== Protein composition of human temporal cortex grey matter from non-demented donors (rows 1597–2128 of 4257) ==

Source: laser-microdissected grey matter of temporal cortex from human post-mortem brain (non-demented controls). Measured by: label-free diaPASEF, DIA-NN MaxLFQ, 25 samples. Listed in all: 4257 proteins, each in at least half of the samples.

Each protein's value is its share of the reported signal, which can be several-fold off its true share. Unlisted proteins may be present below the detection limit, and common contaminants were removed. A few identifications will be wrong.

1597. WDR44 | 71 ppm
1598. HAGH | 71 ppm
1599. CNKSR2 | 71 ppm
1600. TBCC | 71 ppm
1601. PPP1R21 | 70 ppm
1602. FAM171A2 | 70 ppm
1603. PRKCE | 70 ppm
1604. NDEL1 | 70 ppm
1605. LGI3 | 70 ppm
1606. PRKAA1 | 70 ppm
1607. DPM1 | 70 ppm
1608. COL6A3 | 70 ppm
1609. TSPAN7 | 70 ppm
1610. CLINT1 | 70 ppm
1611. MTMR2 | 70 ppm
1612. SMS | 70 ppm
1613. PDPK1 | 70 ppm
1614. PON2 | 70 ppm
1615. SNX30 | 70 ppm
1616. KIF3A | 69 ppm
1617. LIMCH1 | 69 ppm
1618. BRAF | 69 ppm
1619. COX7A1 | 69 ppm
1620. PRKAG1 | 69 ppm
1621. NLGN1/NLGN2 | 69 ppm
1622. PPIL1 | 69 ppm
1623. PDE12 | 69 ppm
1624. MARK2 | 69 ppm
1625. NME3 | 69 ppm
1626. EFNB2 | 69 ppm
1627. UBE2O | 69 ppm
1628. DYNC1I2 | 69 ppm
1629. COMT | 69 ppm
1630. HEBP1 | 68 ppm
1631. NUDT4B/NUDT4 | 68 ppm
1632. HLA-A | 68 ppm
1633. COPS8 | 68 ppm
1634. PRKCSH | 68 ppm
1635. EMC1 | 68 ppm
1636. STRN | 68 ppm
1637. PMPCA | 68 ppm
1638. NEBL | 68 ppm
1639. NDUFA3 | 68 ppm
1640. ELOB | 68 ppm
1641. GSTT1 | 67 ppm
1642. CELF2 | 67 ppm
1643. SRSF7 | 67 ppm
1644. ELAVL1 | 67 ppm
1645. GPRC5B | 67 ppm
1646. SNX6 | 67 ppm
1647. VPS11 | 67 ppm
1648. MAT2A | 67 ppm
1649. LRRC4B | 67 ppm
1650. JAM2 | 67 ppm
1651. RPS18 | 67 ppm
1652. EIF4G2 | 67 ppm
1653. WDR48 | 67 ppm
1654. PTPN5 | 67 ppm
1655. PIK3C3 | 67 ppm
1656. LRRC8A | 66 ppm
1657. LMAN1 | 66 ppm
1658. AGAP1 | 66 ppm
1659. HNRNPLL | 66 ppm
1660. MAPK8/MAPK10 | 66 ppm
1661. CACNG2 | 66 ppm
1662. GPNMB | 66 ppm
1663. MYRIP | 66 ppm
1664. VPS16 | 66 ppm
1665. SEC23A | 66 ppm
1666. SYT2 | 66 ppm
1667. GRHPR | 66 ppm
1668. CHDH | 65 ppm
1669. PRKAR1B | 65 ppm
1670. BROX | 65 ppm
1671. SRSF1 | 65 ppm
1672. FMNL3/FMNL2 | 65 ppm
1673. TCP11L1 | 65 ppm
1674. APOL2 | 65 ppm
1675. RAB21 | 65 ppm
1676. LRSAM1 | 65 ppm
1677. CADPS2 | 65 ppm
1678. FAM98B | 65 ppm
1679. PCSK1N | 65 ppm
1680. TIPRL | 65 ppm
1681. PFKFB2 | 65 ppm
1682. ADGRL3 | 65 ppm
1683. ERC2 | 64 ppm
1684. GAD2 | 64 ppm
1685. PLAA | 64 ppm
1686. TMED4 | 64 ppm
1687. AGPAT5 | 64 ppm
1688. RDH13 | 64 ppm
1689. SF3B1 | 64 ppm
1690. CDC42BPB | 64 ppm
1691. CAMSAP3 | 64 ppm
1692. EXOC5 | 64 ppm
1693. SNX17 | 64 ppm
1694. S100A1 | 64 ppm
1695. GSR | 64 ppm
1696. PTPRS | 64 ppm
1697. TF | 64 ppm
1698. HPCAL4 | 64 ppm
1699. OSBP | 64 ppm
1700. MPI | 64 ppm
1701. NPLOC4 | 64 ppm
1702. DAD1 | 64 ppm
1703. VPS25 | 63 ppm
1704. ARHGEF6 | 63 ppm
1705. ARHGAP39 | 63 ppm
1706. RPL34 | 63 ppm
1707. BCR | 63 ppm
1708. EIF3L | 63 ppm
1709. CRTC1 | 63 ppm
1710. RABL6 | 63 ppm
1711. ARHGAP35 | 63 ppm
1712. ITGB8 | 63 ppm
1713. PDIA4 | 63 ppm
1714. SSR1 | 63 ppm
1715. PCDH9 | 63 ppm
1716. DDX5 | 63 ppm
1717. TXNRD2 | 63 ppm
1718. SSR4 | 63 ppm
1719. PREB | 63 ppm
1720. MCCC1 | 63 ppm
1721. SVOP | 63 ppm
1722. TSG101 | 63 ppm
1723. GRM2 | 63 ppm
1724. OCRL | 63 ppm
1725. HNMT | 62 ppm
1726. SFPQ | 62 ppm
1727. BRSK2 | 62 ppm
1728. CHMP3 | 62 ppm
1729. KCTD8 | 62 ppm
1730. CCDC92 | 62 ppm
1731. SNX9 | 62 ppm
1732. CALB1 | 62 ppm
1733. ACAN | 62 ppm
1734. BCS1L | 62 ppm
1735. BCL2L13 | 62 ppm
1736. RIMBP2 | 62 ppm
1737. PLCD1 | 62 ppm
1738. CXADR | 62 ppm
1739. RBM4B/RBM4 | 62 ppm
1740. ILF3 | 62 ppm
1741. SNAP29 | 62 ppm
1742. PRUNE1 | 62 ppm
1743. MPP1 | 62 ppm
1744. ACOT13 | 62 ppm
1745. ACSBG1 | 62 ppm
1746. RASA1 | 62 ppm
1747. RBM14 | 62 ppm
1748. OXSR1 | 62 ppm
1749. RAD23A | 62 ppm
1750. PPP3CC | 62 ppm
1751. PTK2 | 62 ppm
1752. ITPK1 | 61 ppm
1753. PLEKHA1 | 61 ppm
1754. RANBP6 | 61 ppm
1755. CACNA1E | 61 ppm
1756. PACSIN2 | 61 ppm
1757. SGTA | 61 ppm
1758. GPX1 | 61 ppm
1759. FDXR | 61 ppm
1760. TRIM46 | 61 ppm
1761. ARCN1 | 61 ppm
1762. GRIN2B | 61 ppm
1763. NONO | 61 ppm
1764. PTBP2 | 61 ppm
1765. STIM1 | 61 ppm
1766. STK24 | 61 ppm
1767. SRP68 | 60 ppm
1768. NCLN | 60 ppm
1769. ME2 | 60 ppm
1770. GFOD1 | 60 ppm
1771. NTRK3 | 60 ppm
1772. THOP1 | 60 ppm
1773. KPNA5/KPNA6/KPNA1 | 60 ppm
1774. ARHGAP32 | 60 ppm
1775. KPNA3 | 60 ppm
1776. SCYL1 | 60 ppm
1777. ATPAF1 | 60 ppm
1778. OAT | 60 ppm
1779. EIF2B3 | 60 ppm
1780. RPL5 | 60 ppm
1781. MON2 | 60 ppm
1782. TANC2 | 60 ppm
1783. POMGNT2 | 60 ppm
1784. RPS16 | 59 ppm
1785. PRKRA | 59 ppm
1786. ERMN | 59 ppm
1787. RPL7A | 59 ppm
1788. DMXL1 | 59 ppm
1789. RAB3GAP1 | 59 ppm
1790. RAB24 | 59 ppm
1791. ARFGEF3 | 59 ppm
1792. NIT1 | 59 ppm
1793. SORBS2 | 59 ppm
1794. AP1S2 | 59 ppm
1795. HSPG2 | 59 ppm
1796. PAK3 | 59 ppm
1797. C2CD5 | 59 ppm
1798. PPP2R5B | 59 ppm
1799. NISCH | 59 ppm
1800. KCNQ2 | 59 ppm
1801. WARS1 | 59 ppm
1802. TMX1 | 58 ppm
1803. PPID | 58 ppm
1804. CACNA2D3 | 58 ppm
1805. GCLM | 58 ppm
1806. RAP2C | 58 ppm
1807. CAPRIN1 | 58 ppm
1808. NRXN2 | 58 ppm
1809. ELFN2 | 58 ppm
1810. ARFGEF2 | 58 ppm
1811. ISCU | 58 ppm
1812. HECW2 | 58 ppm
1813. AFDN | 58 ppm
1814. FAM81A | 58 ppm
1815. TPP2 | 58 ppm
1816. GABRA3 | 58 ppm
1817. EIF2AK2 | 58 ppm
1818. VPS50 | 58 ppm
1819. HPCA | 58 ppm
1820. LAMC1 | 57 ppm
1821. RAPGEF4 | 57 ppm
1822. SLK | 57 ppm
1823. LIN7C | 57 ppm
1824. MYH14 | 57 ppm
1825. RPL17 | 57 ppm
1826. TRAPPC1 | 57 ppm
1827. STRN3 | 57 ppm
1828. PMPCB | 57 ppm
1829. CPT1A | 57 ppm
1830. RAP1GAP | 57 ppm
1831. CCDC90B | 57 ppm
1832. TBC1D22A | 57 ppm
1833. ATL2 | 57 ppm
1834. FLNB | 57 ppm
1835. MARCKS | 57 ppm
1836. GAS7 | 57 ppm
1837. UBE2Z | 57 ppm
1838. SLC30A9 | 57 ppm
1839. SHANK2 | 57 ppm
1840. PREPL | 57 ppm
1841. MFSD6 | 56 ppm
1842. SLC9A6 | 56 ppm
1843. NOVA1 | 56 ppm
1844. RABEP1 | 56 ppm
1845. CUL4A/CUL4B | 56 ppm
1846. SERINC1 | 56 ppm
1847. SRGAP2 | 56 ppm
1848. HIP1R | 56 ppm
1849. NDUFAF2 | 56 ppm
1850. CTNNA1 | 56 ppm
1851. QARS1 | 56 ppm
1852. PRODH | 56 ppm
1853. RRAS | 56 ppm
1854. DLGAP2 | 56 ppm
1855. UBA3 | 56 ppm
1856. ACAD8 | 56 ppm
1857. MYO1B | 56 ppm
1858. CAPN5 | 56 ppm
1859. HDLBP | 56 ppm
1860. C4A/C4B | 56 ppm
1861. MTDH | 56 ppm
1862. GRPEL1 | 56 ppm
1863. SCN1B | 55 ppm
1864. MAPK8IP3 | 55 ppm
1865. GDPD1 | 55 ppm
1866. CLASP1 | 55 ppm
1867. DCUN1D1 | 55 ppm
1868. TXNDC5 | 55 ppm
1869. NEDD4/NEDD4L | 55 ppm
1870. RPS7 | 55 ppm
1871. STK32C | 55 ppm
1872. ANXA11 | 55 ppm
1873. PNPLA6 | 55 ppm
1874. CISD2 | 55 ppm
1875. EEF1E1 | 55 ppm
1876. PDCD6 | 55 ppm
1877. CEP170 | 55 ppm
1878. HINT1 | 55 ppm
1879. NEDD4L | 55 ppm
1880. SYNJ2BP | 55 ppm
1881. GRB2 | 55 ppm
1882. NUMA1 | 55 ppm
1883. TMEM177 | 54 ppm
1884. CELF4 | 54 ppm
1885. ECPAS | 54 ppm
1886. PTPN9 | 54 ppm
1887. RALYL | 54 ppm
1888. UBE4A | 54 ppm
1889. MSN | 54 ppm
1890. KIAA1217 | 54 ppm
1891. TBC1D9B | 54 ppm
1892. IMPDH2 | 54 ppm
1893. CAMSAP2 | 54 ppm
1894. RMND1 | 54 ppm
1895. ESD | 54 ppm
1896. TFRC | 54 ppm
1897. TJP1 | 54 ppm
1898. COPZ1 | 54 ppm
1899. PICALM | 54 ppm
1900. TMEM43 | 54 ppm
1901. SHC3 | 54 ppm
1902. RAP1GAP2 | 54 ppm
1903. HDHD2 | 54 ppm
1904. EXOG | 54 ppm
1905. ANLN | 53 ppm
1906. UNC119B | 53 ppm
1907. RPN2 | 53 ppm
1908. CALB2 | 53 ppm
1909. SLC38A3 | 53 ppm
1910. BNIP1 | 53 ppm
1911. YES1 | 53 ppm
1912. RABL3 | 53 ppm
1913. NUP93 | 53 ppm
1914. MAP2K6 | 53 ppm
1915. ARHGAP44 | 53 ppm
1916. FBXO41 | 53 ppm
1917. UBE3A | 52 ppm
1918. LGALS1 | 52 ppm
1919. PMM1 | 52 ppm
1920. PLCG1 | 52 ppm
1921. RALY | 52 ppm
1922. TACC1 | 52 ppm
1923. MT-ND5 | 52 ppm
1924. RO60 | 52 ppm
1925. SLC25A33 | 52 ppm
1926. KIFAP3 | 52 ppm
1927. XPOT | 52 ppm
1928. RBBP4 | 52 ppm
1929. PLCL2 | 52 ppm
1930. WASHC5 | 52 ppm
1931. MOXD1 | 52 ppm
1932. SERPING1 | 52 ppm
1933. KATNAL1 | 52 ppm
1934. STXBP3 | 52 ppm
1935. PRRT1 | 52 ppm
1936. PITRM1 | 52 ppm
1937. MICAL3 | 51 ppm
1938. MMAB | 51 ppm
1939. PRPF19 | 51 ppm
1940. PSPC1 | 51 ppm
1941. RCAN1 | 51 ppm
1942. MIEN1 | 51 ppm
1943. VGF | 51 ppm
1944. COPG1 | 51 ppm
1945. RASGRF2 | 51 ppm
1946. COQ8A | 51 ppm
1947. GABRA2 | 51 ppm
1948. TAMM41 | 51 ppm
1949. KDSR | 51 ppm
1950. VPS33A | 51 ppm
1951. CACNA2D2 | 51 ppm
1952. PLEKHB1 | 51 ppm
1953. MACROD1 | 51 ppm
1954. ADSS2 | 51 ppm
1955. MPRIP | 51 ppm
1956. ATP6V1G1 | 50 ppm
1957. SLC2A13 | 50 ppm
1958. EIF4G3 | 50 ppm
1959. CUL4B | 50 ppm
1960. GUCY1A1 | 50 ppm
1961. CBR3 | 50 ppm
1962. RALGAPA1 | 50 ppm
1963. SUB1 | 50 ppm
1964. ITFG1 | 50 ppm
1965. SPTB | 50 ppm
1966. NPTXR | 50 ppm
1967. CPLX2 | 50 ppm
1968. BPNT1 | 50 ppm
1969. GLIPR2 | 50 ppm
1970. KCNA2 | 50 ppm
1971. FXR1 | 50 ppm
1972. RAB8A | 50 ppm
1973. MAST3 | 50 ppm
1974. SYAP1 | 50 ppm
1975. PPM1H | 50 ppm
1976. HSD17B10 | 50 ppm
1977. TBC1D15 | 50 ppm
1978. LAMA2 | 50 ppm
1979. DTX3 | 50 ppm
1980. CAMK1 | 50 ppm
1981. EIF2S1 | 50 ppm
1982. THEM6 | 50 ppm
1983. TPT1 | 50 ppm
1984. DAAM1 | 50 ppm
1985. PLXNA2 | 50 ppm
1986. RAB11FIP5 | 50 ppm
1987. SRSF2/SRSF8 | 50 ppm
1988. PITPNA | 50 ppm
1989. PTP4A2/PTP4A1 | 49 ppm
1990. EIPR1 | 49 ppm
1991. TUBG1 | 49 ppm
1992. LYPLAL1 | 49 ppm
1993. ARMCX3 | 49 ppm
1994. ARMC8 | 49 ppm
1995. TRIO | 49 ppm
1996. TPD52L1 | 49 ppm
1997. PTPRF | 49 ppm
1998. TRAPPC5 | 49 ppm
1999. SPCS3 | 49 ppm
2000. UBA2 | 49 ppm
2001. CALU | 49 ppm
2002. SCFD1 | 49 ppm
2003. CHMP2A | 49 ppm
2004. PSMB7 | 49 ppm
2005. REEP2 | 49 ppm
2006. UBE2K | 49 ppm
2007. CIAPIN1 | 49 ppm
2008. ARFIP1 | 49 ppm
2009. STRIP1 | 49 ppm
2010. CCDC22 | 49 ppm
2011. UQCRB | 49 ppm
2012. PODXL | 49 ppm
2013. PCDH7 | 49 ppm
2014. PICK1 | 49 ppm
2015. TP53I11 | 49 ppm
2016. SLC4A1 | 49 ppm
2017. MTOR | 48 ppm
2018. ACO1 | 48 ppm
2019. CLVS1 | 48 ppm
2020. ISCA1 | 48 ppm
2021. ASTN1 | 48 ppm
2022. TNS3 | 48 ppm
2023. MTMR1 | 48 ppm
2024. WNK1 | 48 ppm
2025. CMBL | 48 ppm
2026. GNA14/GNA11 | 48 ppm
2027. FBXL16 | 48 ppm
2028. XPNPEP1 | 48 ppm
2029. NUAK1 | 48 ppm
2030. MICOS13 | 48 ppm
2031. FSD1L | 48 ppm
2032. TTLL12 | 48 ppm
2033. PABPC4 | 48 ppm
2034. CHMP6 | 48 ppm
2035. NCK2 | 48 ppm
2036. PEX14 | 48 ppm
2037. EXOC8 | 47 ppm
2038. EXOC1 | 47 ppm
2039. DNAJA1 | 47 ppm
2040. SH3BGRL3 | 47 ppm
2041. ARHGAP21 | 47 ppm
2042. SULT4A1 | 47 ppm
2043. AGPAT4 | 47 ppm
2044. DDHD2 | 47 ppm
2045. YJEFN3 | 47 ppm
2046. SNTB2 | 47 ppm
2047. CRTAC1 | 47 ppm
2048. BPHL | 47 ppm
2049. DOCK9 | 47 ppm
2050. KIF13B | 47 ppm
2051. RAB22A | 47 ppm
2052. DMAC2L | 47 ppm
2053. TIA1/TIAL1 | 47 ppm
2054. ATXN10 | 47 ppm
2055. TRIM36 | 47 ppm
2056. MAPK9 | 47 ppm
2057. DAG1 | 46 ppm
2058. RPL18A | 46 ppm
2059. DCAKD | 46 ppm
2060. VAMP7 | 46 ppm
2061. ANXA1 | 46 ppm
2062. SRP54 | 46 ppm
2063. STMN2 | 46 ppm
2064. INPP1 | 46 ppm
2065. BCKDHA | 46 ppm
2066. EIF3J | 46 ppm
2067. VPS13A | 46 ppm
2068. AGPAT3 | 46 ppm
2069. SPART | 46 ppm
2070. HDAC2 | 46 ppm
2071. GMPS | 46 ppm
2072. NOMO1 | 46 ppm
2073. PNPLA8 | 46 ppm
2074. DENND4B | 46 ppm
2075. GIMAP4 | 46 ppm
2076. FAF1 | 46 ppm
2077. F8A1 | 46 ppm
2078. ABCB8 | 46 ppm
2079. SRR | 46 ppm
2080. BMERB1 | 46 ppm
2081. CDC42EP4 | 46 ppm
2082. GSS | 46 ppm
2083. GMPR2 | 46 ppm
2084. RPS3A | 45 ppm
2085. WASF3 | 45 ppm
2086. RPS14 | 45 ppm
2087. TSNAX | 45 ppm
2088. TMCO1 | 45 ppm
2089. BRSK1 | 45 ppm
2090. TUSC2 | 45 ppm
2091. SLC14A1 | 45 ppm
2092. EXOC6B | 45 ppm
2093. RBMX/RBMXL1 | 45 ppm
2094. DMWD | 45 ppm
2095. EIF4B | 45 ppm
2096. MOB1B/MOB1A | 45 ppm
2097. CHMP4B | 45 ppm
2098. ITM2C | 45 ppm
2099. ACACB/ACACA | 45 ppm
2100. RHOT2 | 45 ppm
2101. APEH | 45 ppm
2102. NDUFS5 | 45 ppm
2103. EHD2 | 45 ppm
2104. PTGR3 | 45 ppm
2105. MYO6 | 45 ppm
2106. MROH1 | 45 ppm
2107. GALC | 45 ppm
2108. RRAGC | 44 ppm
2109. STX8 | 44 ppm
2110. G3BP2 | 44 ppm
2111. STAM | 44 ppm
2112. PLIN3 | 44 ppm
2113. FERMT2 | 44 ppm
2114. CC2D1A | 44 ppm
2115. EDC4 | 44 ppm
2116. TMEM205 | 44 ppm
2117. CLCN6 | 44 ppm
2118. BZW1 | 44 ppm
2119. PPP2R5A | 44 ppm
2120. C2CD4C | 44 ppm
2121. FKBP3 | 44 ppm
2122. GET4 | 44 ppm
2123. GSTM5 | 44 ppm
2124. MCCC2 | 44 ppm
2125. LNPEP | 44 ppm
2126. APBB1 | 44 ppm
2127. GOLGA7 | 44 ppm
2128. PLSCR4 | 44 ppm